# Proteome of the dorsal hippocampus of 12-month-old wild-type mice (1 to 330 of 3309)

Dorsal hippocampus was taken from 12-month-old wild-type C57BL/6 mice that had not undergone instrumental conditioning, and digested whole-tissue protein was measured by label-free data-independent acquisition. These animals served as wild-type, untrained controls in a study of the phospholipase DDHD2 and learning.

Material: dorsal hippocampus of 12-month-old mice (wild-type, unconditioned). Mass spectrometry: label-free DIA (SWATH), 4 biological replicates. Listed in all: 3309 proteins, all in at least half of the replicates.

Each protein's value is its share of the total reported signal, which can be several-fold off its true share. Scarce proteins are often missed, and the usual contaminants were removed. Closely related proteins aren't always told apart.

Tubb4b/Tubb5/Tubb2a/… (Tubulin beta-4B chain): 3.3%; Tuba1a (Tubulin alpha-1A chain): 2.5%; Tubb2a/Tubb2b (Tubulin beta-2A chain): 2.3%; H2ac1 (Histone H2A): 1.5%; Plp1 (Myelin proteolipid protein): 1.4%; Tubb1/Tubb4b/Tubb5/… (Tubulin beta-1 chain): 1.3%; Ckb (Creatine kinase B-type): 1%; Tubb3 (Tubulin beta-3 chain): 0.96%; Tuba8 (Tubulin alpha-8 chain): 0.86%; Gapdh (Glyceraldehyde-3-phosphate dehydrogenase): 0.85%; Ldhb (L-lactate dehydrogenase B chain): 0.78%; Atp5pb (ATP synthase peripheral stalk subunit b, mitochondrial): 0.75%.
Tuba4a/Tuba1a (Tubulin alpha-4A chain): 0.73%; Mbp (Myelin basic protein): 0.69%; Cnp (2',3'-cyclic-nucleotide 3'-phosphodiesterase): 0.67%; Eno2 (Gamma-enolase): 0.66%; Mdh2 (Malate dehydrogenase, mitochondrial): 0.65%; H4c1 (Histone H4): 0.59%; H2ac21 (Histone H2A type 2-B): 0.58%; Eno1 (Alpha-enolase): 0.57%; Atp5f1a (ATP synthase F(1) complex subunit alpha, mitochondrial): 0.56%; Prdx5 (Peroxiredoxin-5, mitochondrial): 0.54%; Slc1a3 (Excitatory amino acid transporter 1): 0.52%; Gpi (Glucose-6-phosphate isomerase): 0.52%.
Dpysl2 (Dihydropyrimidinase-related protein 2): 0.47%; Got1 (Aspartate aminotransferase, cytoplasmic): 0.47%; Atp5f1b (ATP synthase F(1) complex catalytic subunit beta, mitochondrial): 0.46%; Cs (Citrate synthase, mitochondrial): 0.45%; Mtco2 (Cytochrome c oxidase subunit 2): 0.45%; Atp1b1 (Sodium/potassium-transporting ATPase subunit beta-1): 0.45%; Ppia (Peptidyl-prolyl cis-trans isomerase A): 0.44%; Ina (Alpha-internexin): 0.43%; Tubb4a (Tubulin beta-4A chain): 0.43%; Tpi1 (Triosephosphate isomerase): 0.43%; Ldha (L-lactate dehydrogenase A chain): 0.42%; Ckmt1 (Creatine kinase U-type, mitochondrial): 0.41%.
Actb/Actg1 (Actin, cytoplasmic 1): 0.38%; Mog (Myelin-oligodendrocyte glycoprotein): 0.37%; Abat (4-aminobutyrate aminotransferase, mitochondrial): 0.36%; Mif (Macrophage migration inhibitory factor): 0.36%; Ppp2r1a (Serine/threonine-protein phosphatase 2A 65 kDa regulatory subunit A alpha isoform): 0.36%; Tubb5 (Tubulin beta-5 chain): 0.35%; Camk2a (Calcium/calmodulin-dependent protein kinase type II subunit alpha): 0.35%; Ncdn (Neurochondrin): 0.33%; Pafah1b2 (Platelet-activating factor acetylhydrolase IB subunit alpha2): 0.32%; Pgam1 (Phosphoglycerate mutase 1): 0.32%; Sirt2 (NAD-dependent protein deacetylase sirtuin-2): 0.32%; Atp5mf (ATP synthase F(0) complex subunit f, mitochondrial): 0.31%.
Ndufs8 (NADH dehydrogenase [ubiquinone] iron-sulfur protein 8, mitochondrial): 0.31%; Cand1 (Cullin-associated NEDD8-dissociated protein 1): 0.3%; Ndufa4 (Cytochrome c oxidase subunit NDUFA4): 0.3%; Cltc (Clathrin heavy chain 1): 0.3%; Omg (Oligodendrocyte-myelin glycoprotein): 0.29%; Rplp1 (Large ribosomal subunit protein P1): 0.29%; Psap (Prosaposin): 0.29%; Gstm1 (Glutathione S-transferase Mu 1): 0.28%; Cox6b1 (Cytochrome c oxidase subunit 6B1): 0.28%; Ywhae (14-3-3 protein epsilon): 0.28%; Atp6v1a (V-type proton ATPase catalytic subunit A): 0.27%; Gstp1 (Glutathione S-transferase P 1): 0.26%.
Cd81 (CD81 antigen): 0.26%; Got2 (Aspartate aminotransferase, mitochondrial): 0.25%; Nsf (Vesicle-fusing ATPase): 0.25%; Ndufb10 (NADH dehydrogenase [ubiquinone] 1 beta subcomplex subunit 10): 0.25%; Prdx6 (Peroxiredoxin-6): 0.24%; Sod2 (Superoxide dismutase [Mn], mitochondrial): 0.24%; Tubb6 (Tubulin beta-6 chain): 0.24%; Ak1 (Adenylate kinase isoenzyme 1): 0.24%; Arpc3 (Actin-related protein 2/3 complex subunit 3): 0.24%; Uqcrfs1 (Cytochrome b-c1 complex subunit Rieske, mitochondrial): 0.24%; Pcp4 (Calmodulin regulator protein PCP4): 0.24%; Gnaq (Guanine nucleotide-binding protein G(q) subunit alpha): 0.23%.
Mag (Myelin-associated glycoprotein): 0.22%; Snap91 (Clathrin coat assembly protein AP180): 0.22%; Gpd2 (Glycerol-3-phosphate dehydrogenase, mitochondrial): 0.21%; Atp6v0a1 (V-type proton ATPase 116 kDa subunit a 1): 0.21%; Ap2m1 (AP-2 complex subunit mu): 0.21%; Ndufa10 (NADH dehydrogenase [ubiquinone] 1 alpha subcomplex subunit 10, mitochondrial): 0.2%; Pebp1 (Phosphatidylethanolamine-binding protein 1): 0.2%; Mdh1 (Malate dehydrogenase, cytoplasmic): 0.2%; Cntn1 (Contactin-1): 0.2%; Uchl1 (Ubiquitin carboxyl-terminal hydrolase isozyme L1): 0.2%; Ywhag (14-3-3 protein gamma): 0.19%; Slc25a4 (ADP/ATP translocase 1): 0.19%.
Myl6 (Myosin light polypeptide 6): 0.19%; Pkm (Pyruvate kinase PKM): 0.19%; Hspa12a (Heat shock 70 kDa protein 12A): 0.19%; Npm1 (Nucleophosmin): 0.19%; Thy1 (Thy-1 membrane glycoprotein): 0.18%; Cfl1 (Cofilin-1): 0.18%; Napg (Gamma-soluble NSF attachment protein): 0.18%; Sptbn1 (Spectrin beta chain, non-erythrocytic 1): 0.18%; Sncb (Beta-synuclein): 0.18%; Sptan1 (Spectrin alpha chain, non-erythrocytic 1): 0.18%; Nme1 (Nucleoside diphosphate kinase A): 0.18%; Tppp (Tubulin polymerization-promoting protein): 0.18%.
Uqcr10 (Cytochrome b-c1 complex subunit 9): 0.18%; Pfn1 (Profilin-1): 0.18%; Hspe1 (10 kDa heat shock protein, mitochondrial): 0.18%; Alb (Albumin): 0.18%; Slc1a6/Slc1a3 (Excitatory amino acid transporter 4): 0.17%; Aldoa (Fructose-bisphosphate aldolase A): 0.17%; Slc25a12 (Electrogenic aspartate/glutamate antiporter SLC25A12, mitochondrial): 0.17%; Atp6v1h (V-type proton ATPase subunit H): 0.17%; Sod1 (Superoxide dismutase [Cu-Zn]): 0.17%; Psmb2 (Proteasome subunit beta type-2): 0.17%; Syt1 (Synaptotagmin-1): 0.17%; Ndufv1 (NADH dehydrogenase [ubiquinone] flavoprotein 1, mitochondrial): 0.17%.
Rala (Ras-related protein Ral-A): 0.17%; Ddt (D-dopachrome decarboxylase): 0.17%; Ndufs3 (NADH dehydrogenase [ubiquinone] iron-sulfur protein 3, mitochondrial): 0.17%; Cse1l (Exportin-2): 0.16%; Ndufb6 (NADH dehydrogenase [ubiquinone] 1 beta subcomplex subunit 6): 0.16%; Cox5a (Cytochrome c oxidase subunit 5A, mitochondrial): 0.16%; Rps17 (Small ribosomal subunit protein eS17): 0.16%; Hba-a1 (Alpha globin 1): 0.16%; Ppp2r5d (Serine/threonine-protein phosphatase 2A 56 kDa regulatory subunit): 0.16%; Slc25a11 (Mitochondrial 2-oxoglutarate/malate carrier protein): 0.15%; Glul (Glutamine synthetase): 0.15%; Calm1/Calm2/Calm3 (Calmodulin-1): 0.15%.
Idh3a (Isocitrate dehydrogenase [NAD] subunit alpha, mitochondrial): 0.15%; Atp1a2 (Sodium/potassium-transporting ATPase subunit alpha-2): 0.15%; Cisd1 (CDGSH iron-sulfur domain-containing protein 1): 0.15%; Wasf1 (Actin-binding protein WASF1): 0.15%; Vsnl1 (Visinin-like protein 1): 0.15%; Amph (Amphiphysin): 0.14%; Btf3l4 (Transcription factor BTF3 homolog 4): 0.14%; Vdac1 (Non-selective voltage-gated ion channel VDAC1): 0.14%; Apoo (MICOS complex subunit Mic26): 0.14%; Ywhaq (14-3-3 protein theta): 0.14%; Hpcal1 (Hippocalcin-like protein 1): 0.14%; Ube2n (Ubiquitin-conjugating enzyme E2 N): 0.14%.
Actbl2 (Beta-actin-like protein 2): 0.14%; Ywhab (14-3-3 protein beta/alpha): 0.14%; Rpl31 (Large ribosomal subunit protein eL31): 0.14%; Rap1b (Ras-related protein Rap-1b): 0.14%; Glo1 (Lactoylglutathione lyase): 0.14%; Camkv (CaM kinase-like vesicle-associated protein): 0.13%; Vapa (Vesicle-associated membrane protein-associated protein A): 0.13%; Gdi2 (Rab GDP dissociation inhibitor beta): 0.13%; Actn1 (F-actin cross-linking protein): 0.13%; Septin7 (Septin): 0.13%; Mtx2 (Metaxin-2): 0.12%; Crym (Ketimine reductase mu-crystallin): 0.12%.
Ndufb3 (NADH dehydrogenase [ubiquinone] 1 beta subcomplex subunit 3): 0.12%; Vcp (Transitional endoplasmic reticulum ATPase): 0.12%; Vps35 (Vacuolar protein sorting-associated protein 35): 0.12%; Ywhaz (14-3-3 protein zeta/delta): 0.12%; Pfn2 (Profilin-2): 0.12%; Rhoa (Transforming protein RhoA): 0.12%; Atp1a3 (Sodium/potassium-transporting ATPase subunit alpha-3): 0.12%; Dlst (Dihydrolipoyllysine-residue succinyltransferase component of 2-oxoglutarate dehydrogenase complex, mitochondrial): 0.12%; Hsp90aa1 (Heat shock protein HSP 90-alpha): 0.12%; Purb (Transcriptional regulator protein Pur-beta): 0.12%; Gstm5 (Glutathione S-transferase Mu 5): 0.12%; Matr3 (Matrin-3): 0.12%.
Atp5pd (ATP synthase peripheral stalk subunit d, mitochondrial): 0.12%; Gdap1 (Ganglioside-induced differentiation-associated protein 1): 0.12%; Hbb-b2 (Hemoglobin subunit beta-2): 0.12%; Ap2a2 (AP-2 complex subunit alpha-2): 0.12%; Kpnb1 (Importin subunit beta-1): 0.12%; Atp6v1b2 (V-type proton ATPase subunit B, brain isoform): 0.11%; Eef1a2 (Elongation factor 1-alpha 2): 0.11%; Anxa5 (Annexin A5): 0.11%; Nap1l1 (Nucleosome assembly protein 1-like 1): 0.11%; Pdhb (Pyruvate dehydrogenase E1 component subunit beta, mitochondrial): 0.11%; Cbr1 (Carbonyl reductase [NADPH] 1): 0.11%; Kcna1/Kcna3/Kcna2 (Potassium voltage-gated channel subfamily A member 1): 0.11%.
Tom1l2 (TOM1-like protein 2): 0.11%; Snrpe (Small nuclear ribonucleoprotein E): 0.11%; Cyc1 (Cytochrome c1, heme protein, mitochondrial): 0.11%; Isoc2a (Isochorismatase domain-containing protein 2A): 0.11%; Pgk1 (Phosphoglycerate kinase 1): 0.11%; Rps10 (Small ribosomal subunit protein eS10): 0.11%; Phb1 (Prohibitin 1): 0.11%; Bsg (Basigin): 0.11%; Actr2 (Actin-related protein 2): 0.11%; Ndufa9 (NADH dehydrogenase [ubiquinone] 1 alpha subcomplex subunit 9, mitochondrial): 0.11%; Syp (Synaptophysin): 0.11%; Cox6a1 (Cytochrome c oxidase subunit 6A1, mitochondrial): 0.11%.
Tkt (Transketolase): 0.11%; Uqcrc2 (Cytochrome b-c1 complex subunit 2, mitochondrial): 0.1%; Atp5me (ATP synthase F(0) complex subunit e, mitochondrial): 0.1%; Bcan (Brevican core protein): 0.1%; Atp5po (ATP synthase peripheral stalk subunit OSCP, mitochondrial): 0.1%; Gnao1 (Guanine nucleotide-binding protein G(o) subunit alpha): 0.1%; Sdhb (Succinate dehydrogenase [ubiquinone] iron-sulfur subunit, mitochondrial): 0.1%; Uba1y/Uba1 (Ubiquitin-like modifier-activating enzyme 1 Y): 0.1%; Rap1gds1 (Rap1 GTPase-GDP dissociation stimulator 1): 0.1%; Syn2 (Synapsin-2): 0.1%; Lap3 (Cytosol aminopeptidase): 0.1%; Hbb-bs (Beta-globin): 0.098%.
Pgm1 (Phosphoglucomutase-1): 0.098%; Ppp3r1 (Calcineurin subunit B type 1): 0.098%; Stx1b (Syntaxin-1B): 0.098%; Ap2a1 (AP-2 complex subunit alpha-1): 0.096%; Cmpk1 (UMP-CMP kinase): 0.096%; Rps27a (Ubiquitin-ribosomal protein eS31 fusion protein): 0.096%; Rab10 (Ras-related protein Rab-10): 0.095%; Sirpa (Tyrosine-protein phosphatase non-receptor type substrate 1): 0.094%; Atp1b3 (Sodium/potassium-transporting ATPase subunit beta-3): 0.094%; Slc4a4 (Anion exchange protein): 0.093%; Hpca (Neuron-specific calcium-binding protein hippocalcin): 0.092%; Vim (Vimentin): 0.091%.
Psip1 (PC4 and SFRS1-interacting protein): 0.091%; Map1a (Microtubule-associated protein 1A): 0.09%; Ezr (Ezrin): 0.089%; Gpm6b (Neuronal membrane glycoprotein M6-b): 0.089%; Hspd1 (60 kDa heat shock protein, mitochondrial): 0.088%; Atp5f1d (ATP synthase F(1) complex subunit delta, mitochondrial): 0.088%; Atp5f1c (ATP synthase F(1) complex subunit gamma, mitochondrial): 0.088%; Hexb (Beta-hexosaminidase subunit beta): 0.087%; Eef1a1 (Elongation factor 1-alpha 1): 0.087%; Ncald (Neurocalcin-delta): 0.087%; Pura (Transcriptional activator protein Pur-alpha): 0.086%; Uba1 (Ubiquitin-like modifier-activating enzyme 1): 0.085%.
Camk2b (Calcium/calmodulin-dependent protein kinase type II subunit beta): 0.085%; S100b (Protein S100-B): 0.085%; Aco2 (Aconitate hydratase, mitochondrial): 0.085%; Akr1a1 (Aldo-keto reductase family 1 member A1): 0.084%; Nt5c (5'(3')-deoxyribonucleotidase, cytosolic type): 0.084%; Gls (Glutaminase kidney isoform, mitochondrial): 0.084%; Ppp2r5c (Serine/threonine-protein phosphatase 2A 56 kDa regulatory subunit gamma isoform): 0.084%; Hnrnpab (Heterogeneous nuclear ribonucleoprotein A/B): 0.084%; Ndufb5 (NADH dehydrogenase [ubiquinone] 1 beta subcomplex subunit 5, mitochondrial): 0.083%; Atp6v0d1 (V-type proton ATPase subunit d 1): 0.083%; Hsp90ab1 (Heat shock protein HSP 90-beta): 0.083%; Rtn3 (Reticulon-3): 0.082%.
Ndufb1 (NADH dehydrogenase [ubiquinone] 1 beta subcomplex subunit 1): 0.082%; Arpc4 (Actin-related protein 2/3 complex subunit 4): 0.081%; Cct2 (T-complex protein 1 subunit beta): 0.08%; Ctsd (Cathepsin D): 0.08%; Ptges3 (Prostaglandin E synthase 3): 0.08%; Comtd1 (Catechol O-methyltransferase domain-containing protein 1): 0.08%; Ndrg1 (Protein NDRG1): 0.079%; Ap2b1 (AP-2 complex subunit beta): 0.079%; Stip1 (Stress-induced-phosphoprotein 1): 0.078%; Mpc1 (Mitochondrial pyruvate carrier 1): 0.078%; Arpc5l (Actin-related protein 2/3 complex subunit 5-like protein): 0.077%; Cap1 (Adenylyl cyclase-associated protein 1): 0.077%.
Eif5a (Eukaryotic translation initiation factor 5A-1): 0.077%; Sv2b (Synaptic vesicle glycoprotein 2B): 0.076%; Pea15 (Astrocytic phosphoprotein PEA-15): 0.076%; Taldo1 (Transaldolase): 0.076%; Eef2 (Elongation factor 2): 0.075%; Tmod2 (Tropomodulin-2): 0.075%; Ctnnb1 (Catenin beta-1): 0.075%; Dnm1 (Dynamin-1): 0.075%; Epdr1 (Mammalian ependymin-related protein 1): 0.074%; Atp6v1g2 (V-type proton ATPase subunit G 2): 0.074%; Uqcrc1 (Cytochrome b-c1 complex subunit 1, mitochondrial): 0.073%; Tom1 (Target of Myb1 membrane trafficking protein): 0.073%.
Hdgfl3 (Hepatoma-derived growth factor-related protein 3): 0.073%; Cadm1 (Cell adhesion molecule 1): 0.072%; Srsf3 (Serine/arginine-rich splicing factor 3): 0.071%; Cadm3 (Cell adhesion molecule 3): 0.07%; Tomm22 (Mitochondrial import receptor subunit TOM22 homolog): 0.07%; Sfn (14-3-3 protein sigma): 0.07%; Hk1 (Hexokinase-1): 0.07%; Rabl6 (Rab-like protein 6): 0.07%; Grhpr (Glyoxylate reductase/hydroxypyruvate reductase): 0.07%; Phgdh (D-3-phosphoglycerate dehydrogenase): 0.07%; Ppa1 (Inorganic pyrophosphatase): 0.07%; Hapln1 (Hyaluronan and proteoglycan link protein 1): 0.069%.
Otub1 (Ubiquitin thioesterase OTUB1): 0.069%; Gdi1 (Rab GDP dissociation inhibitor alpha): 0.069%; Sh3glb2 (Endophilin-B2): 0.068%; Ddx39a/Ddx39b (ATP-dependent RNA helicase DDX39A): 0.068%; Opcml (Opioid binding protein/cell adhesion molecule-like): 0.068%; Nipsnap1 (Protein NipSnap homolog 1): 0.067%; Aldoc (Fructose-bisphosphate aldolase C): 0.067%; Map2k1 (Dual specificity mitogen-activated protein kinase kinase 1): 0.066%; Sfxn3 (Sideroflexin-3): 0.066%; Nme2 (Nucleoside diphosphate kinase B): 0.066%; Pygb (Glycogen phosphorylase, brain form): 0.066%; Ggt7 (Glutathione hydrolase 7): 0.066%.
Slc3a2 (Amino acid transporter heavy chain SLC3A2): 0.066%; Nfasc (Neurofascin): 0.065%; Ppp1ca/Ppp1cb (Serine/threonine-protein phosphatase PP1-alpha catalytic subunit): 0.065%; Ndufa8 (NADH dehydrogenase [ubiquinone] 1 alpha subcomplex subunit 8): 0.065%; Cox6c (Cytochrome c oxidase subunit 6C): 0.065%; Selenbp1 (Methanethiol oxidase): 0.064%; Cd9 (CD9 antigen): 0.064%; Endod1 (Endonuclease domain-containing 1 protein): 0.064%; Atp1b2 (Sodium/potassium-transporting ATPase subunit beta-2): 0.064%; Uqcrq (Cytochrome b-c1 complex subunit 8): 0.064%; Rad23b (UV excision repair protein RAD23 homolog B): 0.063%; Sucla2 (Succinate--CoA ligase [ADP-forming] subunit beta, mitochondrial): 0.063%.
Opalin (Opalin): 0.063%; Rdh14 (Retinol dehydrogenase 14): 0.063%; Ola1 (Obg-like ATPase 1): 0.063%; Mapre3 (Microtubule-associated protein RP/EB family member 3): 0.063%; Phf24 (PHD finger protein 24): 0.063%; Capns1 (Calpain small subunit 1): 0.062%; Acat1 (Acetyl-CoA acetyltransferase, mitochondrial): 0.062%; Idh3b (Isocitrate dehydrogenase [NAD] subunit, mitochondrial): 0.062%; Ap1b1/Ap2b1 (AP-1 complex subunit beta-1): 0.062%; Wasf3 (Actin-binding protein WASF3): 0.062%; Arpc2 (Actin-related protein 2/3 complex subunit 2): 0.062%; Anxa6 (Annexin A6): 0.062%.
Aldoart2 (Fructose-bisphosphate aldolase): 0.062%; Abhd12 (Lysophosphatidylserine lipase ABHD12): 0.061%; Atp6v1e1 (V-type proton ATPase subunit E 1): 0.061%; Glod4 (Glyoxalase domain-containing protein 4): 0.061%; Rhob (Rho-related GTP-binding protein RhoB): 0.061%; Hpcal4 (Hippocalcin-like protein 4): 0.061%; Cnrip1 (CB1 cannabinoid receptor-interacting protein 1): 0.06%; Septin3 (Neuronal-specific septin-3): 0.06%; Gna13 (Guanine nucleotide-binding protein subunit alpha-13): 0.06%; Map6 (Microtubule-associated protein 6): 0.06%; Rtn4 (Reticulon-4): 0.06%; Arhgdia (Rho GDP-dissociation inhibitor 1): 0.06%.
Stx1a (Syntaxin-1A): 0.06%; Slc12a5 (Solute carrier family 12 member 5): 0.06%; Cotl1 (Coactosin-like protein): 0.06%; Pdxk (Pyridoxal kinase): 0.06%; Rps7 (Small ribosomal subunit protein eS7): 0.059%; Dync1h1 (Cytoplasmic dynein 1 heavy chain 1): 0.059%; Vcl (Vinculin): 0.059%; Hnrnpd (Heterogeneous nuclear ribonucleoprotein D0): 0.059%; Tst (Thiosulfate sulfurtransferase): 0.058%; Nckap1 (Nck-associated protein 1): 0.058%; Mgst3 (Glutathione S-transferase 3, mitochondrial): 0.058%; Agk (Acylglycerol kinase, mitochondrial): 0.058%.
Nptn (Neuroplastin): 0.058%; Sh3gl2 (Endophilin-A1): 0.058%; Suclg1 (Succinate--CoA ligase [ADP/GDP-forming] subunit alpha, mitochondrial): 0.058%; Atp6v1f (V-type proton ATPase subunit F): 0.058%; Hspa8 (Heat shock cognate 71 kDa protein): 0.058%; Cpne6 (Copine-6): 0.058%.

Tubulins and glycolytic enzymes lead the list, and oligodendrocyte myelin proteins such as PLP1, MBP, CNP and MOG rank high, reflecting the white matter in hippocampal tissue. The astrocyte glutamate transporter SLC1A3 and neuronal proteins such as CaMKII alpha, alpha-internexin and gamma-enolase are also prominent.